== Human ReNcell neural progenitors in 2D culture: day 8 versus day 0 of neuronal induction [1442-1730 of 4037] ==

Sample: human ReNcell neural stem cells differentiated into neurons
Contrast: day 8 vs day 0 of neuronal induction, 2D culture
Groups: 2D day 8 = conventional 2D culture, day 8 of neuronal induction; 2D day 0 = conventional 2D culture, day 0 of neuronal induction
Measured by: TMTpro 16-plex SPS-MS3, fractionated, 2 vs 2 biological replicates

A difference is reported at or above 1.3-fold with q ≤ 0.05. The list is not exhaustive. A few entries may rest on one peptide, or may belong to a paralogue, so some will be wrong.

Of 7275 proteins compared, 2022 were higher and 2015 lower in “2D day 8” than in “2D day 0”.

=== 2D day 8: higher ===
Membrane-bound acylglycerophosphatidylinositol O-acyltransferase MBOAT7 (MBOAT7) [Q96N66]: 2.1×, 2/2 agree; Coiled-coil domain-containing protein 85C (CCDC85C) [A6NKD9]: 2.1×, 2/2 agree; Catechol O-methyltransferase (COMT) [P21964]: 2.1×, 2/2 agree; F-actin-uncapping protein LRRC16A (CARMIL1) [Q5VZK9]: 2.1×, 2/2 agree; Exopolyphosphatase PRUNE1 (PRUNE1) [Q86TP1]: 2.1×, 2/2 agree; Erlin-2 (ERLIN2) [O94905]: 2.1×, 2/2 agree; Epsin-2 (EPN2) [O95208]: 2.1×, 2/2 agree; Hydroxyacylglutathione hydrolase-like protein (HAGHL) [Q6PII5]: 2.1×, 2/2 agree; Low-density lipoprotein receptor-related protein 2 (LRP2) [P98164]: 2.1×, 2/2 agree.
Transcription factor RelB (RELB) [Q01201]: 2.1×, 2/2 agree; Guanylate-binding protein 1 (GBP1) [P32455]: 2.1×, 2/2 agree; Protein transport protein Sec61 subunit alpha isoform 2 (SEC61A2) [Q9H9S3]: 2.1×, 2/2 agree; 1-acyl-sn-glycerol-3-phosphate acyltransferase delta (AGPAT4) [Q9NRZ5]: 2.1×, 2/2 agree; Nicotinate phosphoribosyltransferase (NAPRT) [Q6XQN6]: 2.1×, 2/2 agree; Prostaglandin-H2 D-isomerase (PTGDS) [P41222]: 2.1×, 2/2 agree; Tectonin beta-propeller repeat-containing protein 1 (TECPR1) [Q7Z6L1]: 2.1×, 2/2 agree; Protein Daple (CCDC88C) [Q9P219]: 2.1×, 2/2 agree; Cyclin-dependent kinase 14 (CDK14) [O94921]: 2.1×, 2/2 agree.
Peroxisomal acyl-coenzyme A oxidase 3 (ACOX3) [O15254]: 2.1×, 2/2 agree; 14 kDa phosphohistidine phosphatase (PHPT1) [Q9NRX4]: 2.1×, 2/2 agree; Cytoplasmic phosphatidylinositol transfer protein 1 (PITPNC1) [Q9UKF7]: 2.1×, 2/2 agree; Anoctamin-6 (ANO6) [Q4KMQ2]: 2.1×, 2/2 agree; Tyrosine-protein phosphatase non-receptor type 11 (PTPN11) [Q06124]: 2.1×, 2/2 agree; 6-phosphofructo-2-kinase/fructose-2,6-bisphosphatase 2 (PFKFB2) [O60825]: 2.1×, 2/2 agree; Transcriptional activator protein Pur-alpha (PURA) [Q00577]: 2.1×, 2/2 agree; Methionine-R-sulfoxide reductase B2, mitochondrial (MSRB2) [Q9Y3D2]: 2.1×, 2/2 agree; Coronin-2B (CORO2B) [Q9UQ03]: 2.1×, 2/2 agree.
Protein argonaute-1 (AGO1) [Q9UL18]: 2.1×, 2/2 agree; Ras-related protein Rab-5A (RAB5A) [P20339]: 2.1×, 2/2 agree; Transmembrane protein 245 (TMEM245) [Q9H330]: 2.1×, 2/2 agree; Endoplasmic reticulum lectin 1 (ERLEC1) [Q96DZ1]: 2.1×, 2/2 agree; Isocitrate dehydrogenase [NADP], mitochondrial (IDH2) [P48735]: 2.1×, 2/2 agree; Glutamate receptor ionotropic, kainate 2 (GRIK2) [Q13002]: 2.1×, 2/2 agree; Beta-glucuronidase (GUSB) [P08236]: 2.1×, 2/2 agree; Alanine aminotransferase 2 (GPT2) [Q8TD30]: 2.1×, 2/2 agree; Plexin-C1 (PLXNC1) [O60486]: 2.1×, 2/2 agree.
PPP2R1A-PPP2R2A-interacting phosphatase regulator 1 (PABIR1) [Q96E09]: 2.1×, 2/2 agree; Protein OSCP1 (OSCP1) [Q8WVF1]: 2.1×, 2/2 agree; Regulator of microtubule dynamics protein 3 (RMDN3) [Q96TC7]: 2.1×, 2/2 agree; Membrane-associated guanylate kinase, WW and PDZ domain-containing protein 2 (MAGI2) [Q86UL8]: 2.1×, 2/2 agree; IQ motif and SEC7 domain-containing protein 1 (IQSEC1) [Q6DN90]: 2.1×, 2/2 agree; Phosphorylase b kinase regulatory subunit alpha, liver isoform (PHKA2) [P46019]: 2.1×, 2/2 agree; Lysosomal alpha-mannosidase (MAN2B1) [O00754]: 2.1×, 2/2 agree; N-acetylglucosamine-6-sulfatase (GNS) [P15586]: 2.1×, 2/2 agree; Protocadherin-10 (PCDH10) [Q9P2E7]: 2.1×, 2/2 agree.
NAD(P) transhydrogenase, mitochondrial (NNT) [Q13423]: 2.1×, 2/2 agree; Cytosol aminopeptidase (LAP3) [P28838]: 2.1×, 2/2 agree; Serine hydrolase BPHL (BPHL) [Q86WA6]: 2.1×, 2/2 agree; Coiled-coil domain-containing protein 127 (CCDC127) [Q96BQ5]: 2.1×, 2/2 agree; Phagosome assembly factor 1 (PHAF1) [Q9BSU1]: 2.1×, 2/2 agree; V-type proton ATPase subunit G 2 (ATP6V1G2) [O95670]: 2.1×, 2/2 agree; Nicotinamide/nicotinic acid mononucleotide adenylyltransferase 1 (NMNAT1) [Q9HAN9]: 2.1×, 2/2 agree; Guided entry of tail-anchored proteins factor CAMLG (CAMLG) [P49069]: 2.1×, 2/2 agree; Intraflagellar transport protein 27 homolog (IFT27) [Q9BW83]: 2.1×, 2/2 agree.
Glyoxylate reductase/hydroxypyruvate reductase (GRHPR) [Q9UBQ7]: 2.1×, 2/2 agree; Delta(14)-sterol reductase TM7SF2 (TM7SF2) [O76062]: 2.1×, 2/2 agree; Isobutyryl-CoA dehydrogenase, mitochondrial (ACAD8) [Q9UKU7]: 2.1×, 2/2 agree; Sestrin-3 (SESN3) [P58005]: 2.1×, 2/2 agree; GDP-fucose protein O-fucosyltransferase 2 (POFUT2) [Q9Y2G5]: 2.1×, 2/2 agree; NADH-cytochrome b5 reductase 3 (CYB5R3) [P00387]: 2.1×, 2/2 agree; Mth938 domain-containing protein (AAMDC) [Q9H7C9]: 2.1×, 2/2 agree; Hydroxymethylglutaryl-CoA lyase, mitochondrial (HMGCL) [P35914]: 2.1×, 2/2 agree; Ribonuclease T2 (RNASET2) [O00584]: 2.1×, 2/2 agree.
Zinc finger protein 703 (ZNF703) [Q9H7S9]: 2.1×, 2/2 agree; Thiamine-triphosphatase (THTPA) [Q9BU02]: 2.1×, 2/2 agree; Dihydropyrimidinase-related protein 3 (DPYSL3) [Q14195]: 2.1×, 2/2 agree; SLIT-ROBO Rho GTPase-activating protein 1 (SRGAP1) [Q7Z6B7]: 2.1×, 2/2 agree; Sal-like protein 2 (SALL2) [Q9Y467]: 2.1×, 2/2 agree; Rho guanine nucleotide exchange factor 6 (ARHGEF6) [Q15052]: 2.1×, 2/2 agree; Endothelial lipase (LIPG) [Q9Y5X9]: 2.1×, 2/2 agree; CREB-regulated transcription coactivator 1 (CRTC1) [Q6UUV9]: 2.1×, 2/2 agree; Semaphorin-4B (SEMA4B) [Q9NPR2]: 2.1×, 2/2 agree.
Alpha-aminoadipic semialdehyde dehydrogenase (ALDH7A1) [P49419]: 2.1×, 2/2 agree; Liprin-alpha-2 (PPFIA2) [O75334]: 2.1×, 2/2 agree; Carnitine O-palmitoyltransferase 2, mitochondrial (CPT2) [P23786]: 2.1×, 2/2 agree; Protein EFR3 homolog B (EFR3B) [Q9Y2G0]: 2.1×, 2/2 agree; Membrane progestin receptor alpha (PAQR7) [Q86WK9]: 2.1×, 2/2 agree; Protein disulfide-isomerase A5 (PDIA5) [Q14554]: 2.1×, 2/2 agree; NAD-capped RNA hydrolase NUDT12 (NUDT12) [Q9BQG2]: 2.1×, 2/2 agree; Guanine nucleotide-binding protein G(I)/G(S)/G(O) subunit gamma-12 (GNG12) [Q9UBI6]: 2.1×, 2/2 agree; DEP domain-containing mTOR-interacting protein (DEPTOR) [Q8TB45]: 2.1×, 2/2 agree.
E3 ubiquitin-protein ligase RNF146 (RNF146) [Q9NTX7]: 2.1×, 2/2 agree; Cytoplasmic polyadenylation element-binding protein 4 (CPEB4) [Q17RY0]: 2.1×, 2/2 agree; Zinc finger C2HC domain-containing protein 1A (ZC2HC1A) [Q96GY0]: 2.1×, 2/2 agree; Probable aminopeptidase NPEPL1 (NPEPL1) [Q8NDH3]: 2.1×, 2/2 agree; Bone morphogenetic protein 1 (BMP1) [P13497]: 2.1×, 2/2 agree; StAR-related lipid transfer protein 3 (STARD3) [Q14849]: 2.1×, 2/2 agree; cAMP-dependent protein kinase inhibitor gamma (PKIG) [Q9Y2B9]: 2.1×, 2/2 agree; 2-5A-dependent ribonuclease (RNASEL) [Q05823]: 2.1×, 2/2 agree; Syntaxin-4 (STX4) [Q12846]: 2×, 2/2 agree.
Beta-centractin (ACTR1B) [P42025]: 2×, 2/2 agree; Plexin domain-containing protein 2 (PLXDC2) [Q6UX71]: 2×, 2/2 agree; Septin-7 (SEPTIN7) [Q16181]: 2×, 2/2 agree; Putative monooxygenase p33MONOX (KIAA1191) [Q96A73]: 2×, 2/2 agree; Serine/threonine-protein kinase Nek1 (NEK1) [Q96PY6]: 2×, 2/2 agree; Sphingosine kinase 2 (SPHK2) [Q9NRA0]: 2×, 2/2 agree; PRA1 family protein 2 (PRAF2) [O60831]: 2×, 2/2 agree; Protein NipSnap homolog 2 (NIPSNAP2) [O75323]: 2×, 2/2 agree; Tricarboxylate transport protein, mitochondrial (SLC25A1) [P53007]: 2×, 2/2 agree.
Putative coiled-coil-helix-coiled-coil-helix domain-containing protein CHCHD2P9, mitochondrial (CHCHD2P9) [Q5T1J5]: 2×, 2/2 agree; Putative hydroxypyruvate isomerase (HYI) [Q5T013]: 2×, 2/2 agree; Septin-2 (SEPTIN2) [Q15019]: 2×, 2/2 agree; Coiled-coil domain-containing protein 91 (CCDC91) [Q7Z6B0]: 2×, 2/2 agree; Transcription factor COE3 (EBF3) [Q9H4W6]: 2×, 2/2 agree; Fermitin family homolog 2 (FERMT2) [Q96AC1]: 2×, 2/2 agree; Ras-related protein Rab-6C (RAB6C) [Q9H0N0]: 2×, 2/2 agree; T-cell immunomodulatory protein (ITFG1) [Q8TB96]: 2×, 2/2 agree; Geranylgeranyl pyrophosphate synthase (GGPS1) [O95749]: 2×, 2/2 agree.
Cytochrome b-245 chaperone 1 (CYBC1) [Q9BQA9]: 2×, 2/2 agree; Trophinin (TRO) [Q12816]: 2×, 2/2 agree; Eukaryotic initiation factor 4A-II (EIF4A2) [Q14240]: 2×, 2/2 agree; Nesprin-1 (SYNE1) [Q8NF91]: 2×, 2/2 agree; TBC domain-containing protein kinase-like protein (TBCK) [Q8TEA7]: 2×, 2/2 agree; Septin-5 (SEPTIN5) [Q99719]: 2×, 2/2 agree; UAP56-interacting factor (FYTTD1) [Q96QD9]: 2×, 2/2 agree; Ubiquitin domain-containing protein 1 (UBTD1) [Q9HAC8]: 2×, 2/2 agree; Sideroflexin-5 (SFXN5) [Q8TD22]: 2×, 2/2 agree.
Transforming growth factor beta-1-induced transcript 1 protein (TGFB1I1) [O43294]: 2×, 2/2 agree; TRAF family member-associated NF-kappa-B activator (TANK) [Q92844]: 2×, 2/2 agree; Nuclear factor 1 X-type (NFIX) [Q14938]: 2×, 2/2 agree; Polypeptide N-acetylgalactosaminyltransferase 16 (GALNT16) [Q8N428]: 2×, 2/2 agree; mRNA decay activator protein ZFP36L1 (ZFP36L1) [Q07352]: 2×, 2/2 agree; Anoctamin-10 (ANO10) [Q9NW15]: 2×, 2/2 agree; Uncharacterized protein C1orf21 (C1orf21) [Q9H246]: 2×, 2/2 agree; 5-phosphohydroxy-L-lysine phospho-lyase (PHYKPL) [Q8IUZ5]: 2×, 2/2 agree; Melanoma-associated antigen D1 (MAGED1) [Q9Y5V3]: 2×, 2/2 agree.
Serum paraoxonase/arylesterase 2 (PON2) [Q15165]: 2×, 2/2 agree; Protocadherin-18 (PCDH18) [Q9HCL0]: 2×, 2/2 agree; Leucine-rich repeat-containing protein 57 (LRRC57) [Q8N9N7]: 2×, 2/2 agree; Peroxisomal membrane protein 2 (PXMP2) [Q9NR77]: 2×, 2/2 agree; Intermembrane lipid transfer protein VPS13D (VPS13D) [Q5THJ4]: 2×, 2/2 agree; Epidermal growth factor receptor substrate 15 (EPS15) [P42566]: 2×, 2/2 agree; Calmegin (CLGN) [O14967]: 2×, 2/2 agree; Kelch-like protein 25 (KLHL25) [Q9H0H3]: 2×, 2/2 agree; RING finger protein 11 (RNF11) [Q9Y3C5]: 2×, 2/2 agree.
NAD kinase 2, mitochondrial (NADK2) [Q4G0N4]: 2×, 2/2 agree; Receptor-type tyrosine-protein phosphatase S (PTPRS) [Q13332]: 2×, 2/2 agree; WAS/WASL-interacting protein family member 2 (WIPF2) [Q8TF74]: 2×, 2/2 agree; Zinc finger and BTB domain-containing protein 20 (ZBTB20) [Q9HC78]: 2×, 2/2 agree; Retinal rod rhodopsin-sensitive cGMP 3',5'-cyclic phosphodiesterase subunit delta (PDE6D) [O43924]: 2×, 2/2 agree; Polyphosphoinositide phosphatase (FIG4) [Q92562]: 2×, 2/2 agree; Phosphomevalonate kinase (PMVK) [Q15126]: 2×, 2/2 agree; WD repeat-containing protein 19 (WDR19) [Q8NEZ3]: 2×, 2/2 agree; Neuroplastin (NPTN) [Q9Y639]: 2×, 2/2 agree.

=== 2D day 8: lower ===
Proteasome assembly chaperone 2 (PSMG2) [Q969U7]: 1.9×, 2/2 agree; Kinetochore-associated protein DSN1 homolog (DSN1) [Q9H410]: 1.9×, 2/2 agree; Helicase-like transcription factor (HLTF) [Q14527]: 1.9×, 2/2 agree; Histone-binding protein RBBP4 (RBBP4) [Q09028]: 1.9×, 2/2 agree; Histone-lysine N-methyltransferase EHMT1 (EHMT1) [Q9H9B1]: 1.9×, 2/2 agree; Cell growth regulator with EF hand domain protein 1 (CGREF1) [Q99674]: 1.9×, 2/2 agree; Histone-lysine N-methyltransferase SETMAR (SETMAR) [Q53H47]: 1.9×, 2/2 agree; Centrobin (CNTROB) [Q8N137]: 1.9×, 2/2 agree; CTP synthase 1 (CTPS1) [P17812]: 1.9×, 2/2 agree; Zinc finger protein 280C (ZNF280C) [Q8ND82]: 1.9×, 2/2 agree; CDK-activating kinase assembly factor MAT1 (MNAT1) [P51948]: 1.9×, 2/2 agree; Beta-1,4-galactosyltransferase 1 (B4GALT1) [P15291]: 1.9×, 2/2 agree; Histone H1.3 (H1-3) [P16402]: 1.9×, 2/2 agree; Pseudouridylate synthase RPUSD2 (RPUSD2) [Q8IZ73]: 1.9×, 2/2 agree; CDGSH iron-sulfur domain-containing protein 3, mitochondrial (CISD3) [P0C7P0]: 1.9×, 2/2 agree; NF-kappa-B-repressing factor (NKRF) [O15226]: 1.9×, 2/2 agree; Small ribosomal subunit protein bS6m (MRPS6) [P82932]: 1.9×, 2/2 agree; p53 and DNA damage-regulated protein 1 (PDRG1) [Q9NUG6]: 1.9×, 2/2 agree; Mortality factor 4-like protein 1 (MORF4L1) [Q9UBU8]: 1.9×, 2/2 agree; WD repeat and coiled-coil-containing protein (WDCP) [Q9H6R7]: 1.9×, 2/2 agree.
Cysteine-rich PDZ-binding protein (CRIPT) [Q9P021]: 1.9×, 2/2 agree; Leucine-rich repeat flightless-interacting protein 1 (LRRFIP1) [Q32MZ4]: 1.9×, 2/2 agree; Surfeit locus protein 6 (SURF6) [O75683]: 1.9×, 2/2 agree; Large neutral amino acids transporter small subunit 1 (SLC7A5) [Q01650]: 1.9×, 2/2 agree; HAUS augmin-like complex subunit 4 (HAUS4) [Q9H6D7]: 1.9×, 2/2 agree; YEATS domain-containing protein 4 (YEATS4) [O95619]: 1.9×, 2/2 agree; Formin-binding protein 4 (FNBP4) [Q8N3X1]: 1.9×, 2/2 agree; Centrosomal protein of 131 kDa (CEP131) [Q9UPN4]: 1.9×, 2/2 agree; Armadillo repeat-containing protein 6 (ARMC6) [Q6NXE6]: 1.9×, 2/2 agree; Origin recognition complex subunit 3 (ORC3) [Q9UBD5]: 1.9×, 2/2 agree; Small ribosomal subunit protein eS4, Y isoform 1 (RPS4Y1) [P22090]: 1.9×, 2/2 agree; Mucolipin-3 (MCOLN3) [Q8TDD5]: 1.9×, 2/2 agree; CTD small phosphatase-like protein 2 (CTDSPL2) [Q05D32]: 1.9×, 2/2 agree; TraB domain-containing protein (TRABD) [Q9H4I3]: 1.9×, 2/2 agree; Exportin-2 (CSE1L) [P55060]: 1.9×, 2/2 agree; Jupiter microtubule associated homolog 2 (JPT2) [Q9H910]: 1.9×, 2/2 agree; DNA-directed RNA polymerases I, II, and III subunit RPABC5 (POLR2L) [P62875]: 1.9×, 2/2 agree; DDB1- and CUL4-associated factor 1 (DCAF1) [Q9Y4B6]: 1.9×, 2/2 agree; Craniofacial development protein 1 (CFDP1) [Q9UEE9]: 1.9×, 2/2 agree; SAC3 domain-containing protein 1 (SAC3D1) [A6NKF1]: 1.9×, 2/2 agree.
KN motif and ankyrin repeat domain-containing protein 2 (KANK2) [Q63ZY3]: 1.9×, 2/2 agree; Protein DEK (DEK) [P35659]: 1.9×, 2/2 agree; WW domain-binding protein 4 (WBP4) [O75554]: 1.9×, 2/2 agree; Box C/D snoRNA protein 1 (ZNHIT6) [Q9NWK9]: 1.9×, 2/2 agree; WD repeat-containing protein 55 (WDR55) [Q9H6Y2]: 1.9×, 2/2 agree; Pre-mRNA-splicing factor 18 (PRPF18) [Q99633]: 1.9×, 2/2 agree; Nucleolar protein 8 (NOL8) [Q76FK4]: 1.9×, 2/2 agree; Polyadenylate-binding protein 1 (PABPC1) [P11940]: 1.9×, 2/2 agree; Large ribosomal subunit protein bL19m (MRPL19) [P49406]: 1.9×, 2/2 agree; Aprataxin (APTX) [Q7Z2E3]: 1.9×, 2/2 agree; N-alpha-acetyltransferase 25, NatB auxiliary subunit (NAA25) [Q14CX7]: 1.9×, 2/2 agree; Anaphase-promoting complex subunit 7 (ANAPC7) [Q9UJX3]: 1.9×, 2/2 agree; Eukaryotic translation initiation factor 4B (EIF4B) [P23588]: 1.9×, 2/2 agree; Protein FAN (NSMAF) [Q92636]: 1.9×, 2/2 agree; Transcription initiation factor TFIID subunit 10 (TAF10) [Q12962]: 1.9×, 2/2 agree; DNA replication complex GINS protein SLD5 (GINS4) [Q9BRT9]: 1.9×, 2/2 agree; Mitochondrial genome maintenance exonuclease 1 (MGME1) [Q9BQP7]: 1.9×, 2/2 agree; Integrator complex subunit 9 (INTS9) [Q9NV88]: 1.9×, 2/2 agree; Protein phosphatase 1G (PPM1G) [O15355]: 1.9×, 2/2 agree; Checkpoint protein HUS1 (HUS1) [O60921]: 1.9×, 2/2 agree.
E3 ubiquitin-protein ligase RNF138 (RNF138) [Q8WVD3]: 1.9×, 2/2 agree; Small ribosomal subunit protein eS12 (RPS12) [P25398]: 1.9×, 2/2 agree; Unconventional prefoldin RPB5 interactor 1 (URI1) [O94763]: 1.9×, 2/2 agree; HAUS augmin-like complex subunit 2 (HAUS2) [Q9NVX0]: 1.9×, 2/2 agree; Transcription elongation factor SPT6 (SUPT6H) [Q7KZ85]: 1.9×, 2/2 agree; Ribose-phosphate pyrophosphokinase 2 (PRPS2) [P11908]: 1.9×, 2/2 agree; ATP-dependent RNA helicase DDX50 (DDX50) [Q9BQ39]: 1.9×, 2/2 agree; Small ribosomal subunit protein uS14 (RPS29) [P62273]: 1.9×, 2/2 agree; Succinate dehydrogenase cytochrome b560 subunit, mitochondrial (SDHC) [Q99643]: 1.9×, 2/2 agree; U4/U6 small nuclear ribonucleoprotein Prp4 (PRPF4) [O43172]: 1.9×, 2/2 agree; ATP-binding cassette sub-family F member 2 (ABCF2) [Q9UG63]: 1.9×, 2/2 agree; tRNA (guanine(27)-N(2))-dimethyltransferase (TRMT1L) [Q7Z2T5]: 1.9×, 2/2 agree; Protein SREK1IP1 (SREK1IP1) [Q8N9Q2]: 1.9×, 2/2 agree; Phosphatidylinositol 4-kinase type 2-beta (PI4K2B) [Q8TCG2]: 1.9×, 2/2 agree; Methylosome subunit pICln (CLNS1A) [P54105]: 1.9×, 2/2 agree; Protein MAK16 homolog (MAK16) [Q9BXY0]: 1.9×, 2/2 agree; Transcription initiation factor IIA subunit 2 (GTF2A2) [P52657]: 1.9×, 2/2 agree; Mitochondrial fission process protein 1 (MTFP1) [Q9UDX5]: 1.9×, 2/2 agree; Lysosomal thioesterase PPT2 (PPT2) [Q9UMR5]: 1.9×, 2/2 agree; Guanine nucleotide exchange factor VAV3 (VAV3) [Q9UKW4]: 1.9×, 2/2 agree.
Protein wntless homolog (WLS) [Q5T9L3]: 1.9×, 2/2 agree; Methionine synthase reductase (MTRR) [Q9UBK8]: 1.9×, 2/2 agree; RISC-loading complex subunit TARBP2 (TARBP2) [Q15633]: 1.9×, 2/2 agree; Trophoblast glycoprotein (TPBG) [Q13641]: 1.9×, 2/2 agree; Chromobox protein homolog 3 (CBX3) [Q13185]: 1.9×, 2/2 agree; Dehydrodolichyl diphosphate synthase complex subunit NUS1 (NUS1) [Q96E22]: 1.9×, 2/2 agree; Nucleosome assembly protein 1-like 1 (NAP1L1) [P55209]: 1.9×, 2/2 agree; Nardilysin (NRDC) [O43847]: 1.9×, 2/2 agree; Probable RNA-binding protein EIF1AD (EIF1AD) [Q8N9N8]: 1.9×, 2/2 agree; Protein MIS12 homolog (MIS12) [Q9H081]: 1.9×, 2/2 agree; DNA-directed RNA polymerase II subunit RPB4 (POLR2D) [O15514]: 1.9×, 2/2 agree; NudC domain-containing protein 1 (NUDCD1) [Q96RS6]: 1.9×, 2/2 agree; Pre-mRNA-splicing factor ATP-dependent RNA helicase DHX16 (DHX16) [O60231]: 1.9×, 2/2 agree; Cytosolic acyl coenzyme A thioester hydrolase (ACOT7) [O00154]: 1.9×, 2/2 agree; Probable RNA-binding protein 19 (RBM19) [Q9Y4C8]: 1.9×, 2/2 agree; Ribosome biogenesis regulatory protein homolog (RRS1) [Q15050]: 1.9×, 2/2 agree; Protein diaphanous homolog 1 (DIAPH1) [O60610]: 1.9×, 2/2 agree; Zinc finger and BTB domain-containing protein 10 (ZBTB10) [Q96DT7]: 1.9×, 2/2 agree; Ataxin-2-like protein (ATXN2L) [Q8WWM7]: 1.8×, 2/2 agree; Protein HEXIM1 (HEXIM1) [O94992]: 1.8×, 2/2 agree.
NAD-dependent protein deacylase sirtuin-6 (SIRT6) [Q8N6T7]: 1.8×, 2/2 agree; Ribonuclease P protein subunit p25-like protein (RPP25L) [Q8N5L8]: 1.8×, 2/2 agree; General transcription factor 3C polypeptide 2 (GTF3C2) [Q8WUA4]: 1.8×, 2/2 agree; U2 small nuclear ribonucleoprotein B'' (SNRPB2) [P08579]: 1.8×, 2/2 agree; Zinc finger protein 106 (ZNF106) [Q9H2Y7]: 1.8×, 2/2 agree; ATP-dependent zinc metalloprotease YME1L1 (YME1L1) [Q96TA2]: 1.8×, 2/2 agree; Sentrin-specific protease 5 (SENP5) [Q96HI0]: 1.8×, 2/2 agree; Cyclin-dependent kinase 13 (CDK13) [Q14004]: 1.8×, 2/2 agree; Histone deacetylase complex subunit SAP30 (SAP30) [O75446]: 1.8×, 2/2 agree; ASNSD1 upstream open reading frame protein (ASDURF) [L0R819]: 1.8×, 2/2 agree; Beta-parvin (PARVB) [Q9HBI1]: 1.8×, 2/2 agree; Eukaryotic translation initiation factor 2A (EIF2A) [Q9BY44]: 1.8×, 2/2 agree; Oligoribonuclease, mitochondrial (REXO2) [Q9Y3B8]: 1.8×, 2/2 agree; Small ribosomal subunit protein uS19 (RPS15) [P62841]: 1.8×, 2/2 agree; ADP-ribosylation factor-binding protein GGA2 (GGA2) [Q9UJY4]: 1.8×, 2/2 agree; SWI/SNF-related matrix-associated actin-dependent regulator of chromatin subfamily A containing DEAD/H box 1 (SMARCAD1) [Q9H4L7]: 1.8×, 2/2 agree; Small ribosomal subunit protein uS2 (RPSA) [P08865]: 1.8×, 2/2 agree; LON peptidase N-terminal domain and RING finger protein 2 (LONRF2) [Q1L5Z9]: 1.8×, 2/2 agree; Prolyl 4-hydroxylase subunit alpha-2 (P4HA2) [O15460]: 1.8×, 2/2 agree; Proteasome assembly chaperone 3 (PSMG3) [Q9BT73]: 1.8×, 2/2 agree.
REST corepressor 1 (RCOR1) [Q9UKL0]: 1.8×, 2/2 agree; Huntingtin-interacting protein K (HYPK) [Q9NX55]: 1.8×, 2/2 agree; Alpha-1,6-mannosylglycoprotein 6-beta-N-acetylglucosaminyltransferase A (MGAT5) [Q09328]: 1.8×, 2/2 agree; Ras GTPase-activating protein-binding protein 2 (G3BP2) [Q9UN86]: 1.8×, 2/2 agree; PIH1 domain-containing protein 1 (PIH1D1) [Q9NWS0]: 1.8×, 2/2 agree; Uncharacterized protein C14orf119 (C14orf119) [Q9NWQ9]: 1.8×, 2/2 agree; Small ribosomal subunit protein bS21m (MRPS21) [P82921]: 1.8×, 2/2 agree; Ribosome biogenesis protein NSA2 homolog (NSA2) [O95478]: 1.8×, 2/2 agree; Histone-binding protein RBBP7 (RBBP7) [Q16576]: 1.8×, 2/2 agree; AN1-type zinc finger protein 1 (ZFAND1) [Q8TCF1]: 1.8×, 2/2 agree; Pre-mRNA-splicing factor ISY1 homolog (ISY1) [Q9ULR0]: 1.8×, 2/2 agree; Protein CDV3 homolog (CDV3) [Q9UKY7]: 1.8×, 2/2 agree; Splicing factor Cactin (CACTIN) [Q8WUQ7]: 1.8×, 2/2 agree; 3'-5' exoribonuclease HELZ2 (HELZ2) [Q9BYK8]: 1.8×, 2/2 agree; Polyhomeotic-like protein 2 (PHC2) [Q8IXK0]: 1.8×, 2/2 agree; Trimethylguanosine synthase (TGS1) [Q96RS0]: 1.8×, 2/2 agree; PDZ and LIM domain protein 7 (PDLIM7) [Q9NR12]: 1.8×, 2/2 agree; Protein S100-A4 (S100A4) [P26447]: 1.8×, 2/2 agree; Caprin-1 (CAPRIN1) [Q14444]: 1.8×, 2/2 agree; KAT8 regulatory NSL complex subunit 3 (KANSL3) [Q9P2N6]: 1.8×, 2/2 agree.
Centriole and centriolar satellite protein OFD1 (OFD1) [O75665]: 1.8×, 2/2 agree; Transcription initiation factor IIB (GTF2B) [Q00403]: 1.8×, 2/2 agree; BAG family molecular chaperone regulator 2 (BAG2) [O95816]: 1.8×, 2/2 agree; DNA-directed RNA polymerase III subunit RPC2 (POLR3B) [Q9NW08]: 1.8×, 2/2 agree; Translation initiation factor eIF2 assembly protein (CDC123) [O75794]: 1.8×, 2/2 agree.